# rplQ, Large ribosomal subunit protein bL17, Pseudomonas putida [Q88QL0]

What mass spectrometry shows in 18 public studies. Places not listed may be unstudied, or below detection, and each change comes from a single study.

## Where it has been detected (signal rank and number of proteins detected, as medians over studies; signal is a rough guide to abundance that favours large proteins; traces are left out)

• cultured cells; no. 150 of 2000 (17 studies, middle half 110 to 190)

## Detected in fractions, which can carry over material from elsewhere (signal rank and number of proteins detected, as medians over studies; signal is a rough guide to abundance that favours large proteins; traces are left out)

• cultured cells, membranes; no. 270 of 2400 (1 study)

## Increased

• p-coumarate added to D-alanine and L-malate vs D-alanine and L-malate alone [engineered Pseudomonas putida KT2440 strain grown in M9 minimal medium]: 1.5x (n=3)

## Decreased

• 2-aminoethylphosphonate as sole phosphorus source vs low phosphate [membrane-enriched fraction of cultured Pseudomonas putida BIRD-1 ΔaepXVW mutant cells]: 1.8x (n=3)
• evolved strain LSM1 vs parental strain JE3692, both in high sugar mixture medium [cells of engineered Pseudomonas putida KT2440 strains]: 1.5x (n=4)
• CRISPRi of PP_0813, PP_0815, PP_1317 vs control strain [Pseudomonas putida KT2440 isoprenol-producing CRISPRi strains]: 1.9x (n=3)
• CRISPRi PP_0813+PP_0814+PP_0815 vs control strain [Pseudomonas putida KT2440 CRISPRi strains engineered for isoprenol production]: 1.9x (n=3)
• CRISPRi PP_0814+PP_0815+PP_1506 vs control strain [Pseudomonas putida KT2440 CRISPRi strains engineered for isoprenol production]: 1.6x (n=3)